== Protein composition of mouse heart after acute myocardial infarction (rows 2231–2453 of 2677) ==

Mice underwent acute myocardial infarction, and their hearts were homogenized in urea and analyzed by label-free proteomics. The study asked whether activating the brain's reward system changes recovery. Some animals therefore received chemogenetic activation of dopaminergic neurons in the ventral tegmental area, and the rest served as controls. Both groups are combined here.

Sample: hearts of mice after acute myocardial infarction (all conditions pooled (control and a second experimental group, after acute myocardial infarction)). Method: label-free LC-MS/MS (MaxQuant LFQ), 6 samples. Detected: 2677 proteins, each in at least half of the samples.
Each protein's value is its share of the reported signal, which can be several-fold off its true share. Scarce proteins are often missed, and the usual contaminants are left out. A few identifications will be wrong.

Splicing factor 3A subunit 1 (Sf3a1): 3.4 ppm; Endoplasmic reticulum-Golgi intermediate compartment protein 1 (Ergic1): 3.4 ppm, found in 5 of 6; Very-long-chain (3R)-3-hydroxyacyl-CoA dehydratase 3 (Hacd3): 3.3 ppm; Insulin-degrading enzyme (Ide): 3.3 ppm; Exportin-1 (Xpo1): 3.3 ppm, found in 5 of 6; Calcineurin subunit B type 1 (Ppp3r1): 3.3 ppm; Atlastin-2 (Atl2): 3.3 ppm; Complement C1r-A subcomponent (C1ra/C1rb): 3.3 ppm; Proteasome subunit beta type-9 (Psmb9): 3.3 ppm, found in 4 of 6; Apoptotic chromatin condensation inducer in the nucleus (Acin1): 3.3 ppm, found in 5 of 6; Intercellular adhesion molecule 2 (Icam2): 3.3 ppm; ADP-dependent glucokinase (Adpgk): 3.2 ppm, found in 5 of 6; Prefoldin subunit 5 (Pfdn5): 3.2 ppm; Ras-related protein Rab-5A (Rab5a): 3.2 ppm; Polyadenylate-binding protein 2 (Pabpn1): 3.2 ppm, found in 5 of 6; Acyl-protein thioesterase 2 (Lypla2): 3.2 ppm, found in 5 of 6; Mitochondrial import inner membrane translocase subunit Tim23 (Timm23): 3.2 ppm; Ubiquitin-fold modifier-conjugating enzyme 1 (Ufc1): 3.2 ppm, found in 5 of 6; Large ribosomal subunit protein bL9m (Mrpl9): 3.2 ppm; 28 kDa heat- and acid-stable phosphoprotein (Pdap1): 3.2 ppm, found in 5 of 6; Actin-binding protein WASF2 (Wasf2): 3.2 ppm, found in 4 of 6.
Desmocollin-2 (Dsc2): 3.2 ppm, found in 5 of 6; Small ribosomal subunit protein uS5m (Mrps5): 3.2 ppm; Mitogen-activated protein kinase 14 (Mapk14): 3.1 ppm; Serine/threonine-protein kinase Nek7 (Nek7): 3.1 ppm; ADP-ribosylation factor GTPase-activating protein 2 (Arfgap2): 3.1 ppm; Microfibrillar-associated protein 2 (Mfap2): 3.1 ppm, found in 5 of 6; Ig kappa chain V-V region L6 (P01638): 3.1 ppm; Reticulocalbin-2 (Rcn2): 3.1 ppm, found in 5 of 6; Isoaspartyl peptidase/L-asparaginase (Asrgl1): 3.1 ppm, found in 5 of 6; Actin-related protein 2/3 complex subunit 5-like protein (Arpc5l): 3.1 ppm; Macrophage scavenger receptor types I and II (Msr1): 3.1 ppm, found in 3 of 6; Multimerin-2 (Mmrn2): 3.1 ppm; Nucleoplasmin-3 (Npm3): 3.1 ppm, found in 5 of 6; Secernin-3 (Scrn3): 3.1 ppm; Serine/threonine-protein phosphatase 6 regulatory subunit 3 (Ppp6r3): 3.1 ppm; YTH domain-containing family protein 3 (Ythdf3): 3 ppm, found in 5 of 6; Ras-related protein Rab-8B (Rab8b): 3 ppm; Ig kappa chain V-III region PC 2880/PC 1229 (P01654): 3 ppm; Calcium-binding protein 39 (Cab39): 3 ppm, found in 5 of 6; Synaptophysin-like protein 1 (Sypl1): 3 ppm; UV excision repair protein RAD23 homolog A (Rad23a): 3 ppm.
Transportin-1 (Tnpo1): 3 ppm, found in 3 of 6; C-Jun-amino-terminal kinase-interacting protein 4 (Spag9): 3 ppm, found in 4 of 6; Stalled ribosome sensor GCN1 (Gcn1): 3 ppm; Thymidylate kinase (Dtymk): 3 ppm; Signal recognition particle subunit SRP68 (Srp68): 3 ppm; Retinol dehydrogenase 14 (Rdh14): 3 ppm, found in 5 of 6; Acylamino-acid-releasing enzyme (Apeh): 3 ppm, found in 5 of 6; Delta-aminolevulinic acid dehydratase (Alad): 2.9 ppm, found in 4 of 6; NAD-dependent protein deacetylase sirtuin-2 (Sirt2): 2.9 ppm; AH receptor-interacting protein (Aip): 2.9 ppm, found in 5 of 6; C-C motif chemokine 9 (Ccl9): 2.9 ppm, found in 5 of 6; Mammalian ependymin-related protein 1 (Epdr1): 2.9 ppm; Enhancer of mRNA-decapping protein 4 (Edc4): 2.9 ppm, found in 5 of 6; Ribosyldihydronicotinamide dehydrogenase [quinone] (Nqo2): 2.9 ppm, found in 4 of 6; DCC-interacting protein 13-alpha (Appl1): 2.9 ppm, found in 5 of 6; DnaJ homolog subfamily C member 8 (Dnajc8): 2.9 ppm, found in 4 of 6; Probable E3 ubiquitin-protein ligase HERC4 (Herc4): 2.9 ppm, found in 5 of 6; Ras-related GTP-binding protein A (Rraga/Rragb): 2.9 ppm; Microtubule-associated protein 1 light chain 3 beta (Map1lc3b): 2.8 ppm, found in 5 of 6; Signal peptidase complex subunit 3 (Spcs3): 2.8 ppm; Dehydrogenase/reductase SDR family member 1 (Dhrs1): 2.8 ppm.
Arfaptin-1 (Arfip1): 2.8 ppm, found in 4 of 6; 5-aminolevulinate synthase, non-specific, mitochondrial (Alas1): 2.8 ppm; CLIP-associating protein 1 (Clasp1): 2.8 ppm, found in 5 of 6; A-kinase anchor protein 1, mitochondrial (Akap1): 2.8 ppm; Amine oxidase [copper-containing] 3 (Aoc3): 2.8 ppm; Glutathione peroxidase 7 (Gpx7): 2.8 ppm, found in 4 of 6; H/ACA ribonucleoprotein complex subunit DKC1 (Dkc1): 2.8 ppm, found in 4 of 6; Fibronectin type III and SPRY domain-containing protein 2 (Fsd2): 2.8 ppm, found in 4 of 6; U6 snRNA-associated Sm-like protein LSm2 (Lsm2): 2.8 ppm; Pyrroline-5-carboxylate reductase 3 (Pycr3): 2.8 ppm; Major prion protein (Prnp): 2.8 ppm, found in 5 of 6; Serine/threonine-protein kinase MRCK alpha (Cdc42bpa): 2.8 ppm, found in 4 of 6; Obscurin-like protein 1 (Obsl1): 2.7 ppm; Apolipoprotein M (Apom): 2.7 ppm, found in 5 of 6; Mannosyl-oligosaccharide glucosidase (Mogs): 2.7 ppm; SUMO-conjugating enzyme UBC9 (Ube2i): 2.7 ppm, found in 4 of 6; Protein HTATIP2 (Htatip2): 2.7 ppm, found in 5 of 6; Neutrophil cytosol factor 1 (Ncf1): 2.7 ppm; Nucleolar transcription factor 1 (Ubtf): 2.7 ppm, found in 4 of 6; Cathepsin S (Ctss): 2.7 ppm, found in 5 of 6; Endoplasmic reticulum junction formation protein lunapark (Lnpk): 2.7 ppm.
Prefoldin subunit 4 (Pfdn4): 2.7 ppm, found in 5 of 6; Farnesyl pyrophosphate synthase (Fdps): 2.7 ppm; Transcription termination factor 2, mitochondrial (Mterf2): 2.7 ppm; Procollagen galactosyltransferase 1 (Colgalt1): 2.6 ppm, found in 5 of 6; Proteasome subunit beta type-8 (Psmb8): 2.6 ppm, found in 4 of 6; Tyrosine-protein kinase BTK (Btk): 2.6 ppm; Ataxin-2-like protein (Atxn2l): 2.6 ppm, found in 5 of 6; Eukaryotic translation elongation factor 1 epsilon-1 (Eef1e1): 2.6 ppm, found in 4 of 6; WD repeat-containing protein 26 (Wdr26): 2.6 ppm, found in 3 of 6; Serine/threonine-protein phosphatase 5 (Ppp5c): 2.6 ppm, found in 4 of 6; Apoptosis-associated speck-like protein containing a CARD (Pycard): 2.6 ppm; Large ribosomal subunit protein mL41 (Mrpl41): 2.6 ppm, found in 4 of 6; Tyrosine-protein kinase SYK (Syk): 2.6 ppm; SH3 domain-containing kinase-binding protein 1 (Sh3kbp1): 2.6 ppm; Diphosphoinositol polyphosphate phosphohydrolase 1 (Nudt3): 2.6 ppm; Serine/threonine-protein phosphatase 2A 56 kDa regulatory subunit (Ppp2r5d): 2.6 ppm; Tubulin-specific chaperone A (Tbca): 2.6 ppm, found in 4 of 6; Normal mucosa of esophagus-specific gene 1 protein (Nmes1): 2.6 ppm, found in 4 of 6; E3 ubiquitin-protein ligase UBR4 (Ubr4): 2.6 ppm; Ubiquitin carboxyl-terminal hydrolase 7 (Usp7): 2.6 ppm, found in 5 of 6; Tubulin beta-3 chain (Tubb3): 2.5 ppm, found in 3 of 6.
Synaptosomal-associated protein 29 (Snap29): 2.5 ppm, found in 5 of 6; Golgi resident protein GCP60 (Acbd3): 2.5 ppm, found in 4 of 6; Exopolyphosphatase PRUNE1 (Prune1): 2.5 ppm; Cullin-1 (Cul1): 2.5 ppm, found in 4 of 6; Ig-like domain-containing protein (Igkv8-30): 2.5 ppm, found in 4 of 6; Serine hydrolase RBBP9 (Rbbp9): 2.5 ppm, found in 3 of 6; Phosphatidylcholine-sterol acyltransferase (Lcat): 2.5 ppm, found in 4 of 6; Methionine aminopeptidase 1 (Metap1): 2.5 ppm, found in 4 of 6; Tyrosine--tRNA ligase, cytoplasmic (Yars1): 2.5 ppm; Mitochondrial intermediate peptidase (Mipep): 2.5 ppm, found in 5 of 6; KN motif and ankyrin repeat domain-containing protein 2 (Kank2): 2.5 ppm, found in 4 of 6; Small ribosomal subunit protein uS7m (Mrps7): 2.5 ppm; Dolichyl-diphosphooligosaccharide--protein glycosyltransferase subunit STT3B (Stt3b): 2.5 ppm, found in 5 of 6; Malignant T-cell-amplified sequence 1 (Mcts1/Mcts2): 2.5 ppm, found in 3 of 6; Multifunctional protein CAD (Cad): 2.5 ppm, found in 3 of 6; Vacuolar protein-sorting-associated protein 25 (Vps25): 2.4 ppm, found in 5 of 6; Cholinephosphotransferase 1 (Chpt1): 2.4 ppm, found in 5 of 6; Alpha-mannosidase 2 (Man2a1): 2.4 ppm, found in 5 of 6; Vacuolar protein sorting-associated protein 4A (Vps4a): 2.4 ppm; Ficolin-1 (Fcn1): 2.4 ppm; Thyroid hormone receptor-associated protein 3 (Thrap3): 2.4 ppm, found in 4 of 6.
Gephyrin (Gphn): 2.4 ppm; SUMO-activating enzyme subunit 1 (Sae1): 2.4 ppm, found in 3 of 6; Protein PRRC1 (Prrc1): 2.4 ppm, found in 3 of 6; Mitochondrial import inner membrane translocase subunit TIM14 (Dnajc19): 2.4 ppm, found in 5 of 6; Microtubule-associated protein RP/EB family member 3 (Mapre3): 2.4 ppm; Endoglin (Eng): 2.4 ppm, found in 4 of 6; U4/U6 small nuclear ribonucleoprotein Prp31 (Prpf31): 2.4 ppm, found in 4 of 6; Sphingomyelin phosphodiesterase 2 (Smpd2): 2.4 ppm, found in 5 of 6; Methylosome protein WDR77 (Wdr77): 2.4 ppm, found in 4 of 6; Rap1 GTPase-GDP dissociation stimulator 1 (Rap1gds1): 2.3 ppm, found in 4 of 6; Monocarboxylate transporter 4 (Slc16a3): 2.3 ppm; Metalloendopeptidase OMA1, mitochondrial (Oma1): 2.3 ppm, found in 5 of 6; Protein phosphatase 1A (Ppm1a): 2.3 ppm, found in 3 of 6; Isochorismatase domain-containing protein 1 (Isoc1): 2.3 ppm; Fructose-2,6-bisphosphatase TIGAR (Tigar): 2.3 ppm; Porphobilinogen deaminase (Hmbs): 2.3 ppm; E3 UFM1-protein ligase 1 (Ufl1): 2.3 ppm, found in 5 of 6; Ras GTPase-activating protein-binding protein 2 (G3bp2): 2.3 ppm, found in 5 of 6; Kinesin light chain 1 (Klc1): 2.2 ppm, found in 5 of 6; V-type proton ATPase subunit H (Atp6v1h): 2.2 ppm, found in 3 of 6; Guanine nucleotide-exchange factor SEC12 (Preb): 2.2 ppm.
Dynactin subunit 4 (Dctn4): 2.2 ppm; Cytoplasmic dynein 1 light intermediate chain 2 (Dync1li2): 2.2 ppm, found in 5 of 6; Vinexin (Sorbs3): 2.2 ppm, found in 4 of 6; Heat shock 70 kDa protein 4L (Hspa4l): 2.2 ppm; Prefoldin subunit 1 (Pfdn1): 2.2 ppm; High affinity immunoglobulin epsilon receptor subunit gamma (Fcer1g): 2.2 ppm, found in 3 of 6; DDB1- and CUL4-associated factor 8 (Dcaf8): 2.2 ppm, found in 4 of 6; Delta-1-pyrroline-5-carboxylate synthase (Aldh18a1): 2.2 ppm; Collagen alpha-1(V) chain (Col5a1): 2.2 ppm, found in 3 of 6; Transmembrane 9 superfamily member 4 (Tm9sf4): 2.2 ppm, found in 5 of 6; Microtubule-actin cross-linking factor 1, isoforms 1/2/3/4 (Macf1): 2.1 ppm; Succinate dehydrogenase assembly factor 1, mitochondrial (Sdhaf1): 2.1 ppm, found in 4 of 6; Splicing regulator ARVCF (Arvcf): 2.1 ppm, found in 4 of 6; Vitamin K-dependent protein C (Proc): 2.1 ppm, found in 5 of 6; LIM domain and actin-binding protein 1 (Lima1): 2.1 ppm, found in 4 of 6; Peptidyl-prolyl cis-trans isomerase FKBP9 (Fkbp9): 2.1 ppm, found in 4 of 6; Coronin-7 (Coro7): 2.1 ppm, found in 5 of 6; La-related protein 1 (Larp1): 2.1 ppm, found in 5 of 6; Serine protease HTRA1 (Htra1): 2.1 ppm, found in 5 of 6; Ran GTPase-activating protein 1 (Rangap1): 2.1 ppm, found in 5 of 6; Large ribosomal subunit protein bL19m (Mrpl19): 2.1 ppm.
Signal transducing adapter molecule 1 (Stam/Stam2): 2.1 ppm, found in 5 of 6; Sterol O-acyltransferase 1 (Soat1): 2.1 ppm, found in 5 of 6; GDH/6PGL endoplasmic bifunctional protein (H6pd): 2.1 ppm, found in 5 of 6; Sec24-related gene family, member D (S. cerevisiae) (Sec24d): 2.1 ppm, found in 5 of 6; WD40 repeat-containing protein SMU1 (Smu1): 2.1 ppm, found in 5 of 6; Protein diaphanous homolog 1 (Diaph1): 2.1 ppm, found in 3 of 6; Beta-hexosaminidase subunit alpha (Hexa): 2.1 ppm, found in 4 of 6; Ribosome maturation protein SBDS (Sbds): 2.1 ppm, found in 3 of 6; DNA replication licensing factor MCM6 (Mcm6): 2.1 ppm, found in 4 of 6; Procathepsin L (Ctsl): 2.1 ppm, found in 4 of 6; Influenza virus NS1A-binding protein homolog (Ivns1abp): 2 ppm, found in 3 of 6; Xaa-Pro dipeptidase (Pepd): 2 ppm, found in 4 of 6; 5'(3')-deoxyribonucleotidase, cytosolic type (Nt5c): 2 ppm, found in 4 of 6; Secretory carrier-associated membrane protein 3 (Scamp3): 2 ppm, found in 4 of 6; RNA-binding protein with serine-rich domain 1 (Rnps1): 2 ppm, found in 5 of 6; 2-hydroxyacyl-CoA lyase 2 (Ilvbl): 2 ppm, found in 3 of 6; Chromodomain-helicase-DNA-binding protein 4 (Chd4/Chd5): 2 ppm, found in 3 of 6; Nucleobindin-2 (Nucb2): 2 ppm, found in 4 of 6; Myosin motor domain-containing protein (Myo18b): 2 ppm, found in 3 of 6; Proton-coupled zinc antiporter SLC30A9, mitochondrial (Slc30a9): 2 ppm, found in 4 of 6; Crk-like protein (Crkl): 2 ppm, found in 4 of 6.
WW domain-binding protein 2 (Wbp2): 2 ppm, found in 5 of 6; Protein phosphatase 1 regulatory subunit 14B (Ppp1r14b): 2 ppm, found in 3 of 6; NADH dehydrogenase (ubiquinone) complex I, assembly factor 6 (Ndufaf6): 2 ppm, found in 5 of 6; Interleukin enhancer-binding factor 2 (Ilf2): 2 ppm; Cytoglobin (Cygb): 2 ppm, found in 4 of 6; Microtubule-associated protein 1S (Map1s): 2 ppm, found in 5 of 6; V-type proton ATPase subunit F (Atp6v1f): 2 ppm, found in 4 of 6; Guanylate-binding protein 2 (Gbp2): 2 ppm; Hepatocyte growth factor-regulated tyrosine kinase substrate (Hgs): 2 ppm; Tetraspanin-9 (Tspan9): 1.9 ppm; Carbonic anhydrase 3 (Ca3): 1.9 ppm, found in 4 of 6; Secreted phosphoprotein 24 (Spp2): 1.9 ppm, found in 4 of 6; Syntaxin-binding protein 3 (Stxbp3): 1.9 ppm, found in 5 of 6; Casein kinase I isoform alpha (Csnk1a1): 1.9 ppm, found in 5 of 6; U2 small nuclear ribonucleoprotein A' (Snrpa1): 1.9 ppm, found in 5 of 6; Mitochondrial 10-formyltetrahydrofolate dehydrogenase (Aldh1l2): 1.9 ppm; ADP-ribosylation factor-like protein 3 (Arl3): 1.9 ppm, found in 5 of 6; Serine/threonine-protein kinase Nek9 (Nek9): 1.9 ppm, found in 4 of 6; NudC domain-containing protein 2 (Nudcd2): 1.9 ppm, found in 5 of 6; Rho GTPase-activating protein 17 (Arhgap17): 1.9 ppm; EH domain-binding protein 1-like protein 1 (Ehbp1l1): 1.9 ppm.
Pentatricopeptide repeat-containing protein 2, mitochondrial (Ptcd2): 1.9 ppm, found in 4 of 6; Schlafen family member 5 (Slfn5): 1.9 ppm, found in 4 of 6; Phosphatidylinositol transfer protein beta isoform (Pitpnb): 1.9 ppm, found in 4 of 6; Peptidyl-prolyl cis-trans isomerase FKBP2 (Fkbp2): 1.9 ppm, found in 5 of 6; NEDD8-activating enzyme E1 catalytic subunit (Uba3): 1.9 ppm, found in 5 of 6; Probable arginine--tRNA ligase, mitochondrial (Rars2): 1.9 ppm; Protein mago nashi homolog (Magoh/Magohb): 1.9 ppm, found in 5 of 6; Splicing factor 3B subunit 6 (Sf3b6): 1.8 ppm, found in 4 of 6; Rabankyrin-5 (Ankfy1): 1.8 ppm, found in 3 of 6; Mitochondrial import receptor subunit TOM34 (Tomm34): 1.8 ppm, found in 4 of 6; Gamma-interferon-inducible lysosomal thiol reductase (Ifi30): 1.8 ppm, found in 4 of 6; Small ribosomal subunit protein uS10m (Mrps10): 1.8 ppm; WD repeat domain phosphoinositide-interacting protein 1 (Wipi1): 1.8 ppm, found in 4 of 6.